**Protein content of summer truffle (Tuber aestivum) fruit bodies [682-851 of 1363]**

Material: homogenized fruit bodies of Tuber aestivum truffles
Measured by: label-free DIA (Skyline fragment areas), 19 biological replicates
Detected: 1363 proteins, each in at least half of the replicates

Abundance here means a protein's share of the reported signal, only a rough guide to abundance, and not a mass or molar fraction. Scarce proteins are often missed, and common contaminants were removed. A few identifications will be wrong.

{"Rank": 682, "Gene": "GSTUM_00000195001", "Accession": "D5G4T8", "Protein": "UTP--glucose-1-phosphate uridylyltransferase", "Amount (%)": 0.017}
{"Rank": 683, "Gene": "GSTUAT00003063001", "Accession": "A0A292Q254", "Protein": "Pyruvate kinase", "Amount (%)": 0.017}
{"Rank": 684, "Gene": "GSTUAT00006239001", "Accession": "A0A292PPX5", "Protein": "RuvB-like helicase", "Amount (%)": 0.017}
{"Rank": 685, "Gene": "GSTUAT00006163001", "Accession": "A0A292PTD5", "Protein": "3-hydroxyisobutyryl-CoA hydrolase", "Amount (%)": 0.017}
{"Rank": 686, "Gene": "C7212DRAFT_365176", "Accession": "A0A317SIM3", "Protein": "Biogenesis of lysosome-related organelles complex 1 subunit CNL1", "Amount (%)": 0.017}
{"Rank": 687, "Gene": "C7212DRAFT_330217", "Accession": "A0A317SHS3", "Protein": "Rab GDP dissociation inhibitor", "Amount (%)": 0.017}
{"Rank": 688, "Gene": "GSTUM_00006427001", "Accession": "D5GE86", "Protein": "5'-deoxynucleotidase", "Amount (%)": 0.017}
{"Rank": 689, "Gene": "C7212DRAFT_316678", "Accession": "A0A317SXG9", "Protein": "Putative 60S ribosomal protein L2", "Amount (%)": 0.017}
{"Rank": 690, "Gene": "GSTUAT00002952001", "Accession": "A0A292Q300", "Protein": "Proteasome subunit alpha type", "Amount (%)": 0.017}
{"Rank": 691, "Gene": "GSTUM_00003770001", "Accession": "D5GB70", "Protein": "(Perigord truffle) hypothetical protein", "Amount (%)": 0.017}
{"Rank": 692, "Gene": "RPS1", "Accession": "D5GDE5", "Protein": "Small ribosomal subunit protein eS1", "Amount (%)": 0.017}
{"Rank": 693, "Gene": "GSTUM_00000007001", "Accession": "D5G4M2", "Protein": "(Perigord truffle) hypothetical protein", "Amount (%)": 0.017}
{"Rank": 694, "Gene": "GSTUAT00000900001", "Accession": "A0A292Q5D9", "Protein": "Uncharacterized protein", "Amount (%)": 0.017}
{"Rank": 695, "Gene": "C7212DRAFT_320953", "Accession": "A0A317SRE3", "Protein": "60S ribosomal protein L7", "Amount (%)": 0.017}
{"Rank": 696, "Gene": "TIF32", "Accession": "D5GPY7", "Protein": "Eukaryotic translation initiation factor 3 subunit A", "Amount (%)": 0.017}
{"Rank": 697, "Gene": "C7212DRAFT_332699", "Accession": "A0A317SGZ6", "Protein": "Glycoside hydrolase/deacetylase", "Amount (%)": 0.017}
{"Rank": 698, "Gene": "GSTUAT00005322001", "Accession": "A0A292PVB2", "Protein": "GOLD domain-containing protein", "Amount (%)": 0.017}
{"Rank": 699, "Gene": "GSTUAT00007377001", "Accession": "A0A292PN55", "Protein": "Histidine--tRNA ligase, mitochondrial", "Amount (%)": 0.017}
{"Rank": 700, "Gene": "GSTUAT00006384001", "Accession": "A0A292PRW7", "Protein": "Rab GDP dissociation inhibitor", "Amount (%)": 0.017}
{"Rank": 701, "Gene": "GSTUAT00006798001", "Accession": "A0A292PPN5", "Protein": "Probable electron transfer flavoprotein subunit alpha", "Amount (%)": 0.017}
{"Rank": 702, "Gene": "C7212DRAFT_292074", "Accession": "A0A317SVQ8", "Protein": "SEP-domain-containing protein", "Amount (%)": 0.017}
{"Rank": 703, "Gene": "GSTUAT00002382001", "Accession": "A0A292Q1Z7", "Protein": "T-complex protein 1 subunit delta", "Amount (%)": 0.017}
{"Rank": 704, "Gene": "GSTUM_00010275001", "Accession": "D5GLM8", "Protein": "Calmodulin", "Amount (%)": 0.016}
{"Rank": 705, "Gene": "GSTUAT00008313001", "Accession": "A0A292PM86", "Protein": "Peptidase M16 N-terminal domain-containing protein", "Amount (%)": 0.016}
{"Rank": 706, "Gene": "GSTUM_00008228001", "Accession": "D5GI16", "Protein": "(Perigord truffle) hypothetical protein", "Amount (%)": 0.016}
{"Rank": 707, "Gene": "GSTUAT00005268001", "Accession": "A0A292PSP3", "Protein": "Phenylalanine--tRNA ligase alpha subunit", "Amount (%)": 0.016}
{"Rank": 708, "Gene": "GSTUAT00003082001", "Accession": "A0A292PZ16", "Protein": "40S ribosomal protein S12", "Amount (%)": 0.016}
{"Rank": 709, "Gene": "GSTUAT00006371001", "Accession": "A0A292PSW8", "Protein": "Calcipressin", "Amount (%)": 0.016}
{"Rank": 710, "Gene": "GSTUM_00010671001", "Accession": "D5GME4", "Protein": "(Perigord truffle) hypothetical protein", "Amount (%)": 0.016}
{"Rank": 711, "Gene": "GSTUAT00001778001", "Accession": "A0A292Q566", "Protein": "Clathrin heavy chain", "Amount (%)": 0.016}
{"Rank": 712, "Gene": "GSTUM_00010313001", "Accession": "D5GLQ2", "Protein": "Catalase", "Amount (%)": 0.016}
{"Rank": 713, "Gene": "GSTUM_00010867001", "Accession": "D5GMP5", "Protein": "(Perigord truffle) hypothetical protein", "Amount (%)": 0.016}
{"Rank": 714, "Gene": "GSTUM_00002474001", "Accession": "D5G7I0", "Protein": "ATP synthase subunit beta", "Amount (%)": 0.016}
{"Rank": 715, "Gene": "C7212DRAFT_160122", "Accession": "A0A317T1Z8", "Protein": "assimilatory sulfite reductase (NADPH)", "Amount (%)": 0.016}
{"Rank": 716, "Gene": "GSTUM_00005193001", "Accession": "D5GA95", "Protein": "Adenosine kinase", "Amount (%)": 0.016}
{"Rank": 717, "Gene": "GSTUM_00000546001", "Accession": "D5GC35", "Protein": "4-hydroxyphenylpyruvate dioxygenase", "Amount (%)": 0.016}
{"Rank": 718, "Gene": "GSTUAT00002535001", "Accession": "A0A292Q0F2", "Protein": "CCT-theta", "Amount (%)": 0.016}
{"Rank": 719, "Gene": "GSTUM_00006856001", "Accession": "D5GFE5", "Protein": "Phosphotransferase", "Amount (%)": 0.016}
{"Rank": 720, "Gene": "GSTUAT00001907001", "Accession": "A0A292Q4W7", "Protein": "TauD/TfdA-like domain-containing protein", "Amount (%)": 0.016}
{"Rank": 721, "Gene": "GSTUM_00004203001", "Accession": "D5G4K9", "Protein": "Cholesterol oxidase", "Amount (%)": 0.016}
{"Rank": 722, "Gene": "GSTUM_00005114001", "Accession": "D5GAD7", "Protein": "(Perigord truffle) hypothetical protein", "Amount (%)": 0.016}
{"Rank": 723, "Gene": "C7212DRAFT_331974", "Accession": "A0A317SJ24", "Protein": "40S ribosomal protein S7", "Amount (%)": 0.016}
{"Rank": 724, "Gene": "GSTUAT00006761001", "Accession": "A0A292PRQ7", "Protein": "DNA replication licensing factor MCM2", "Amount (%)": 0.016}
{"Rank": 725, "Gene": "GSTUAT00007266001", "Accession": "A0A292PPB6", "Protein": "Translocase of outer membrane 40 kDa subunit", "Amount (%)": 0.016}
{"Rank": 726, "Gene": "GSTUM_00004141001", "Accession": "D5G4J8", "Protein": "(Perigord truffle) hypothetical protein", "Amount (%)": 0.016}
{"Rank": 727, "Gene": "GSTUAT00001166001", "Accession": "A0A292Q6E2", "Protein": "Glycosyl transferase family 3 domain-containing protein", "Amount (%)": 0.016}
{"Rank": 728, "Gene": "C7212DRAFT_295357", "Accession": "A0A317ST64", "Protein": "Folic acid synthesis protein FOL1", "Amount (%)": 0.016}
{"Rank": 729, "Gene": "C7212DRAFT_346532", "Accession": "A0A317SK45", "Protein": "Heat shock protein 70", "Amount (%)": 0.016}
{"Rank": 730, "Gene": "GSTUM_00003888001", "Accession": "D5G402", "Protein": "Ornithine carbamoyltransferase, mitochondrial", "Amount (%)": 0.016}
{"Rank": 731, "Gene": "GSTUM_00001620001", "Accession": "D5G5Y0", "Protein": "(Perigord truffle) hypothetical protein", "Amount (%)": 0.016}
{"Rank": 732, "Gene": "C7212DRAFT_305823", "Accession": "A0A317T1U9", "Protein": "NAD(P)-binding protein", "Amount (%)": 0.016}
{"Rank": 733, "Gene": "GSTUAT00005725001", "Accession": "A0A292PU51", "Protein": "Nuclear protein localization protein 4", "Amount (%)": 0.015}
{"Rank": 734, "Gene": "C7212DRAFT_298639", "Accession": "A0A317SLD4", "Protein": "Extracellular membrane protein CFEM domain-containing protein", "Amount (%)": 0.015}
{"Rank": 735, "Gene": "GSTUAT00000394001", "Accession": "A0A292Q8R3", "Protein": "fumarate hydratase", "Amount (%)": 0.015}
{"Rank": 736, "Gene": "GSTUAT00008771001", "Accession": "A0A292PKL2", "Protein": "Vacuolar transporter chaperone complex subunit 4", "Amount (%)": 0.015}
{"Rank": 737, "Gene": "GSTUM_00007206001", "Accession": "D5GG57", "Protein": "Inosine-5'-monophosphate dehydrogenase", "Amount (%)": 0.015}
{"Rank": 738, "Gene": "GSTUM_00006536001", "Accession": "D5GEK4", "Protein": "Alpha-mannosidase", "Amount (%)": 0.015}
{"Rank": 739, "Gene": "C7212DRAFT_200863", "Accession": "A0A317SLA7", "Protein": "WSC-domain-containing protein", "Amount (%)": 0.015}
{"Rank": 740, "Gene": "GSTUAT00006741001", "Accession": "A0A292PNQ4", "Protein": "FAD-binding PCMH-type domain-containing protein", "Amount (%)": 0.015}
{"Rank": 741, "Gene": "NIP1", "Accession": "A0A292PWS2", "Protein": "Eukaryotic translation initiation factor 3 subunit C", "Amount (%)": 0.015}
{"Rank": 742, "Gene": "GSTUM_00003257001", "Accession": "D5G9D4", "Protein": "(Perigord truffle) hypothetical protein", "Amount (%)": 0.015}
{"Rank": 743, "Gene": "GSTUAT00003229001", "Accession": "A0A292Q1T0", "Protein": "K Homology domain-containing protein", "Amount (%)": 0.015}
{"Rank": 744, "Gene": "GSTUM_00011281001", "Accession": "D5GNG5", "Protein": "(Perigord truffle) hypothetical protein", "Amount (%)": 0.015}
{"Rank": 745, "Gene": "GSTUM_00005701001", "Accession": "D5GBL9", "Protein": "glycogenin glucosyltransferase", "Amount (%)": 0.015}
{"Rank": 746, "Gene": "C7212DRAFT_365474", "Accession": "A0A317SIA3", "Protein": "Uncharacterized protein", "Amount (%)": 0.015}
{"Rank": 747, "Gene": "GSTUAT00006641001", "Accession": "A0A292PRG3", "Protein": "Gfo/Idh/MocA-like oxidoreductase N-terminal domain-containing protein", "Amount (%)": 0.015}
{"Rank": 748, "Gene": "GSTUM_00002514001", "Accession": "D5G788", "Protein": "(Perigord truffle) hypothetical protein", "Amount (%)": 0.015}
{"Rank": 749, "Gene": "cprA", "Accession": "D5G949", "Protein": "NADPH--cytochrome P450 reductase", "Amount (%)": 0.015}
{"Rank": 750, "Gene": "GSTUM_00008462001", "Accession": "D5GIF2", "Protein": "(Perigord truffle) hypothetical protein", "Amount (%)": 0.015}
{"Rank": 751, "Gene": "C7212DRAFT_336195", "Accession": "A0A317SFT1", "Protein": "Cell division/GTP binding protein", "Amount (%)": 0.015}
{"Rank": 752, "Gene": "GSTUAT00001688001", "Accession": "A0A292Q5C4", "Protein": "E2 ubiquitin-conjugating enzyme", "Amount (%)": 0.015}
{"Rank": 753, "Gene": "GSTUM_00004503001", "Accession": "D5G6J2", "Protein": "Uricase", "Amount (%)": 0.015}
{"Rank": 754, "Gene": "GSTUAT00002578001", "Accession": "A0A292Q0J9", "Protein": "Folic acid synthesis protein FOL1", "Amount (%)": 0.015}
{"Rank": 755, "Gene": "C7212DRAFT_202324", "Accession": "A0A317SM41", "Protein": "aspartyl aminopeptidase", "Amount (%)": 0.015}
{"Rank": 756, "Gene": "GSTUM_00009572001", "Accession": "D5GKI3", "Protein": "(Perigord truffle) hypothetical protein", "Amount (%)": 0.015}
{"Rank": 757, "Gene": "GSTUAT00005524001", "Accession": "A0A292PVC7", "Protein": "Redoxin domain-containing protein", "Amount (%)": 0.015}
{"Rank": 758, "Gene": "GSTUAT00000979001", "Accession": "A0A292Q588", "Protein": "Mannosyl-oligosaccharide glucosidase", "Amount (%)": 0.015}
{"Rank": 759, "Gene": "C7212DRAFT_324285", "Accession": "A0A317SN75", "Protein": "AICARFT/IMPCHase bienzyme", "Amount (%)": 0.015}
{"Rank": 760, "Gene": "GSTUAT00002538001", "Accession": "A0A292Q0G0", "Protein": "asparagine--tRNA ligase", "Amount (%)": 0.015}
{"Rank": 761, "Gene": "GSTUAT00002750001", "Accession": "A0A292Q2Y0", "Protein": "RNA helicase", "Amount (%)": 0.015}
{"Rank": 762, "Gene": "GSTUAT00003228001", "Accession": "A0A292PYG4", "Protein": "Beta-hexosaminidase", "Amount (%)": 0.015}
{"Rank": 763, "Gene": "GSTUAT00005935001", "Accession": "A0A292PTH6", "Protein": "ATP-dependent 6-phosphofructokinase", "Amount (%)": 0.014}
{"Rank": 764, "Gene": "GSTUM_00007516001", "Accession": "D5GGU4", "Protein": "(Perigord truffle) hypothetical protein", "Amount (%)": 0.014}
{"Rank": 765, "Gene": "GSTUAT00007373001", "Accession": "A0A292PPX1", "Protein": "GST C-terminal domain-containing protein", "Amount (%)": 0.014}
{"Rank": 766, "Gene": "GSTUM_00005364001", "Accession": "D5GAY8", "Protein": "(Perigord truffle) hypothetical protein", "Amount (%)": 0.014}
{"Rank": 767, "Gene": "GSTUM_00005527001", "Accession": "D5GBQ8", "Protein": "Ubiquitin carboxyl-terminal hydrolase", "Amount (%)": 0.014}
{"Rank": 768, "Gene": "GSTUM_00006919001", "Accession": "D5GFI8", "Protein": "homogentisate 1,2-dioxygenase", "Amount (%)": 0.014}
{"Rank": 769, "Gene": "C7212DRAFT_355536", "Accession": "A0A317SZ98", "Protein": "Flavin-containing monooxygenase 1", "Amount (%)": 0.014}
{"Rank": 770, "Gene": "GSTUAT00008931001", "Accession": "A0A292PJW0", "Protein": "Aminomethyltransferase", "Amount (%)": 0.014}
{"Rank": 771, "Gene": "GSTUM_00010251001", "Accession": "D5GLK7", "Protein": "Coronin", "Amount (%)": 0.014}
{"Rank": 772, "Gene": "C7212DRAFT_187984", "Accession": "A0A317SUD8", "Protein": "Multifunctional fusion protein", "Amount (%)": 0.014}
{"Rank": 773, "Gene": "GSTUAT00000318001", "Accession": "A0A292Q9H3", "Protein": "CAP20-like protein", "Amount (%)": 0.014}
{"Rank": 774, "Gene": "GSTUM_00000912001", "Accession": "D5GD24", "Protein": "(Perigord truffle) hypothetical protein", "Amount (%)": 0.014}
{"Rank": 775, "Gene": "GSTUAT00009189001", "Accession": "A0A292PHG7", "Protein": "Uncharacterized protein", "Amount (%)": 0.014}
{"Rank": 776, "Gene": "GSTUM_00003950001", "Accession": "D5G450", "Protein": "Glutathione reductase", "Amount (%)": 0.014}
{"Rank": 777, "Gene": "GSTUM_00006378001", "Accession": "D5GE49", "Protein": "3-isopropylmalate dehydrogenase", "Amount (%)": 0.014}
{"Rank": 778, "Gene": "GSTUAT00005902001", "Accession": "A0A292PQR1", "Protein": "Uncharacterized protein", "Amount (%)": 0.014}
{"Rank": 779, "Gene": "GSTUM_00008248001", "Accession": "D5GI33", "Protein": "thioredoxin-dependent peroxiredoxin", "Amount (%)": 0.014}
{"Rank": 780, "Gene": "GSTUAT00006554001", "Accession": "A0A292PNX6", "Protein": "glucokinase", "Amount (%)": 0.014}
{"Rank": 781, "Gene": "GSTUM_00002433001", "Accession": "D5G7C0", "Protein": "UDP-N-acetylglucosamine diphosphorylase", "Amount (%)": 0.014}
{"Rank": 782, "Gene": "GSTUM_00011077001", "Accession": "D5GN41", "Protein": "(Perigord truffle) hypothetical protein", "Amount (%)": 0.014}
{"Rank": 783, "Gene": "GSTUAT00000058001", "Accession": "A0A292Q9M5", "Protein": "Protein transport protein BOS1", "Amount (%)": 0.014}
{"Rank": 784, "Gene": "GSTUM_00007211001", "Accession": "D5GG61", "Protein": "(Perigord truffle) hypothetical protein", "Amount (%)": 0.014}
{"Rank": 785, "Gene": "GSTUM_00008214001", "Accession": "D5GI02", "Protein": "(Perigord truffle) hypothetical protein", "Amount (%)": 0.014}
{"Rank": 786, "Gene": "GSTUM_00010155001", "Accession": "D5GLE2", "Protein": "(Perigord truffle) hypothetical protein", "Amount (%)": 0.014}
{"Rank": 787, "Gene": "C7212DRAFT_360242", "Accession": "A0A317SFP9", "Protein": "RPEL repeat protein", "Amount (%)": 0.014}
{"Rank": 788, "Gene": "GSTUAT00006698001", "Accession": "A0A292PRX0", "Protein": "FAD-binding PCMH-type domain-containing protein", "Amount (%)": 0.014}
{"Rank": 789, "Gene": "GSTUAT00008830001", "Accession": "A0A292PKQ1", "Protein": "116 kDa U5 small nuclear ribonucleoprotein component", "Amount (%)": 0.014}
{"Rank": 790, "Gene": "cyn1", "Accession": "A0A317T2R2", "Protein": "Cyanate hydratase", "Amount (%)": 0.014}
{"Rank": 791, "Gene": "C7212DRAFT_281059", "Accession": "A0A317SL83", "Protein": "Ppx-GppA-domain-containing protein", "Amount (%)": 0.014}
{"Rank": 792, "Gene": "C7212DRAFT_297636", "Accession": "A0A317SPK3", "Protein": "Succinate dehydrogenase [ubiquinone] flavoprotein subunit, mitochondrial", "Amount (%)": 0.013}
{"Rank": 793, "Gene": "C7212DRAFT_321866", "Accession": "A0A317SPG3", "Protein": "Ribosomal protein L38e", "Amount (%)": 0.013}
{"Rank": 794, "Gene": "GSTUAT00004224001", "Accession": "A0A292PW44", "Protein": "Cell wall mannoprotein PIR1-like C-terminal domain-containing protein", "Amount (%)": 0.013}
{"Rank": 795, "Gene": "GSTUAT00008080001", "Accession": "A0A292PMW9", "Protein": "Uncharacterized protein", "Amount (%)": 0.013}
{"Rank": 796, "Gene": "C7212DRAFT_231922", "Accession": "A0A317SBB2", "Protein": "Piwi-domain-containing protein", "Amount (%)": 0.013}
{"Rank": 797, "Gene": "C7212DRAFT_314768", "Accession": "A0A317STC1", "Protein": "Uncharacterized protein", "Amount (%)": 0.013}
{"Rank": 798, "Gene": "C7212DRAFT_329617", "Accession": "A0A317SHV0", "Protein": "Glyceraldehyde-3-phosphate dehydrogenase", "Amount (%)": 0.013}
{"Rank": 799, "Gene": "GSTUM_00002301001", "Accession": "D5G6V8", "Protein": "Flavin-containing monooxygenase 1", "Amount (%)": 0.013}
{"Rank": 800, "Gene": "GSTUAT00005570001", "Accession": "A0A292PV00", "Protein": "S-adenosyl-L-methionine-dependent methyltransferase", "Amount (%)": 0.013}
{"Rank": 801, "Gene": "GSTUM_00010508001", "Accession": "D5GM35", "Protein": "(Perigord truffle) hypothetical protein", "Amount (%)": 0.013}
{"Rank": 802, "Gene": "GSTUM_00004770001", "Accession": "D5G8D9", "Protein": "Pentafunctional AROM polypeptide", "Amount (%)": 0.013}
{"Rank": 803, "Gene": "GSTUAT00003983001", "Accession": "A0A292PYZ6", "Protein": "Imidazoleglycerol-phosphate dehydratase", "Amount (%)": 0.013}
{"Rank": 804, "Gene": "GSTUM_00010158001", "Accession": "D5GLE5", "Protein": "(Perigord truffle) hypothetical protein", "Amount (%)": 0.013}
{"Rank": 805, "Gene": "GSTUM_00002324001", "Accession": "D5G736", "Protein": "(Perigord truffle) hypothetical protein", "Amount (%)": 0.013}
{"Rank": 806, "Gene": "GSTUAT00002214001", "Accession": "A0A292Q1M2", "Protein": "Eukaryotic translation initiation factor 3 subunit D", "Amount (%)": 0.013}
{"Rank": 807, "Gene": "GSTUAT00001113001", "Accession": "A0A292Q7A9", "Protein": "Mago nashi protein", "Amount (%)": 0.013}
{"Rank": 808, "Gene": "GSTUM_00011601001", "Accession": "D5GNZ8", "Protein": "(Perigord truffle) hypothetical protein", "Amount (%)": 0.013}
{"Rank": 809, "Gene": "GSTUAT00008957001", "Accession": "A0A292PI81", "Protein": "NodB homology domain-containing protein", "Amount (%)": 0.013}
{"Rank": 810, "Gene": "GSTUM_00009340001", "Accession": "D5GK32", "Protein": "Cofilin", "Amount (%)": 0.013}
{"Rank": 811, "Gene": "GSTUAT00000724001", "Accession": "A0A292Q6R9", "Protein": "CN hydrolase domain-containing protein", "Amount (%)": 0.013}
{"Rank": 812, "Gene": "GSTUAT00004446001", "Accession": "A0A292PV53", "Protein": "Fatty acid synthase subunit beta", "Amount (%)": 0.013}
{"Rank": 813, "Gene": "GSTUAT00005754001", "Accession": "A0A292PUR0", "Protein": "NAD(P)-binding domain-containing protein", "Amount (%)": 0.013}
{"Rank": 814, "Gene": "C7212DRAFT_358742", "Accession": "A0A317SKK5", "Protein": "Pyrroline-5-carboxylate reductase", "Amount (%)": 0.013}
{"Rank": 815, "Gene": "GSTUM_00002556001", "Accession": "D5G7D2", "Protein": "(Perigord truffle) hypothetical protein", "Amount (%)": 0.013}
{"Rank": 816, "Gene": "ADI1", "Accession": "A0A317SHW9", "Protein": "Acireductone dioxygenase", "Amount (%)": 0.013}
{"Rank": 817, "Gene": "GSTUM_00006000001", "Accession": "D5GCS7", "Protein": "(Perigord truffle) hypothetical protein", "Amount (%)": 0.013}
{"Rank": 818, "Gene": "GSTUAT00005315001", "Accession": "A0A292PUU9", "Protein": "Glc8 protein", "Amount (%)": 0.013}
{"Rank": 819, "Gene": "C7212DRAFT_354608", "Accession": "A0A317SE72", "Protein": "Glutathione S-transferase omega-like 2", "Amount (%)": 0.013}
{"Rank": 820, "Gene": "C7212DRAFT_195490", "Accession": "A0A317SNQ0", "Protein": "Heterokaryon incompatibility Het-C", "Amount (%)": 0.013}
{"Rank": 821, "Gene": "C7212DRAFT_330499", "Accession": "A0A317SIE9", "Protein": "Uncharacterized protein", "Amount (%)": 0.013}
{"Rank": 822, "Gene": "GSTUM_00010440001", "Accession": "D5GLV9", "Protein": "Inorganic pyrophosphatase", "Amount (%)": 0.013}
{"Rank": 823, "Gene": "AMPP", "Accession": "D5GAC6", "Protein": "Probable Xaa-Pro aminopeptidase P", "Amount (%)": 0.013}
{"Rank": 824, "Gene": "GSTUM_00008708001", "Accession": "D5GIW0", "Protein": "Thioredoxin reductase", "Amount (%)": 0.013}
{"Rank": 825, "Gene": "GSTUM_00000507001", "Accession": "D5GBI0", "Protein": "(Perigord truffle) hypothetical protein", "Amount (%)": 0.013}
{"Rank": 826, "Gene": "GSTUAT00001867001", "Accession": "A0A292Q640", "Protein": "Guanine nucleotide-binding protein subunit alpha", "Amount (%)": 0.012}
{"Rank": 827, "Gene": "GSTUAT00007825001", "Accession": "A0A292PMR8", "Protein": "Homoserine dehydrogenase", "Amount (%)": 0.012}
{"Rank": 828, "Gene": "GSTUM_00006295001", "Accession": "D5GDV6", "Protein": "argininosuccinate lyase", "Amount (%)": 0.012}
{"Rank": 829, "Gene": "GSTUAT00006494001", "Accession": "A0A292PNZ5", "Protein": "Complex III subunit 7", "Amount (%)": 0.012}
{"Rank": 830, "Gene": "GSTUAT00006159001", "Accession": "A0A292PQ94", "Protein": "Dihydroxyacetone kinase", "Amount (%)": 0.012}
{"Rank": 831, "Gene": "C7212DRAFT_359356", "Accession": "A0A317SGF0", "Protein": "RRM domain-containing protein", "Amount (%)": 0.012}
{"Rank": 832, "Gene": "GSTUAT00006766001", "Accession": "A0A292PRA7", "Protein": "Isoleucine--tRNA ligase, cytoplasmic", "Amount (%)": 0.012}
{"Rank": 833, "Gene": "GSTUAT00006247001", "Accession": "A0A292PTA4", "Protein": "Protein SDS23", "Amount (%)": 0.012}
{"Rank": 834, "Gene": "GSTUM_00005638001", "Accession": "D5GBY0", "Protein": "phosphogluconate dehydrogenase (NADP(+)-dependent, decarboxylating)", "Amount (%)": 0.012}
{"Rank": 835, "Gene": "C7212DRAFT_300863", "Accession": "A0A317SFV4", "Protein": "Amine oxidase", "Amount (%)": 0.012}
{"Rank": 836, "Gene": "C7212DRAFT_288151", "Accession": "A0A317SXJ8", "Protein": "NAD(P)-binding protein", "Amount (%)": 0.012}
{"Rank": 837, "Gene": "GSTUAT00004090001", "Accession": "A0A292PZC1", "Protein": "NADH-quinone oxidoreductase subunit D domain-containing protein", "Amount (%)": 0.012}
{"Rank": 838, "Gene": "GSTUAT00002227001", "Accession": "A0A292Q1I6", "Protein": "Eukaryotic translation initiation factor 2 subunit gamma", "Amount (%)": 0.012}
{"Rank": 839, "Gene": "GSTUM_00003830001", "Accession": "D5G3W6", "Protein": "Cysteine synthase 1", "Amount (%)": 0.012}
{"Rank": 840, "Gene": "GSTUAT00000593001", "Accession": "A0A292Q6C5", "Protein": "FAD-binding PCMH-type domain-containing protein", "Amount (%)": 0.012}
{"Rank": 841, "Gene": "C7212DRAFT_351099", "Accession": "A0A317SWQ3", "Protein": "Carbohydrate-Binding Module Family 18/Copper radical oxidase", "Amount (%)": 0.012}
{"Rank": 842, "Gene": "C7212DRAFT_337110", "Accession": "A0A317SE59", "Protein": "Peptidyl-prolyl cis-trans isomerase", "Amount (%)": 0.012}
{"Rank": 843, "Gene": "C7212DRAFT_348590", "Accession": "A0A317SBW6", "Protein": "RNI-like protein", "Amount (%)": 0.012}
{"Rank": 844, "Gene": "GSTUM_00007611001", "Accession": "D5GGY1", "Protein": "GCS light chain", "Amount (%)": 0.012}
{"Rank": 845, "Gene": "C7212DRAFT_280459", "Accession": "A0A317SNC0", "Protein": "P-loop containing nucleoside triphosphate hydrolase protein", "Amount (%)": 0.012}
{"Rank": 846, "Gene": "GSTUM_00003290001", "Accession": "D5G9F6", "Protein": "(Perigord truffle) hypothetical protein", "Amount (%)": 0.012}
{"Rank": 847, "Gene": "C7212DRAFT_287833", "Accession": "A0A317SDK0", "Protein": "Ubiquitin 3 binding protein But2 C-terminal domain-containing protein", "Amount (%)": 0.012}
{"Rank": 848, "Gene": "PIM1", "Accession": "A0A317SG10", "Protein": "Lon protease homolog, mitochondrial", "Amount (%)": 0.012}
{"Rank": 849, "Gene": "GSTUAT00002151001", "Accession": "A0A292Q503", "Protein": "Proteasome subunit beta", "Amount (%)": 0.012}
{"Rank": 850, "Gene": "C7212DRAFT_331970", "Accession": "A0A317SH21", "Protein": "ADP/ATP translocase", "Amount (%)": 0.012}
{"Rank": 851, "Gene": "GSTUAT00006979001", "Accession": "A0A292PR06", "Protein": "Autophagy-related protein 27", "Amount (%)": 0.012}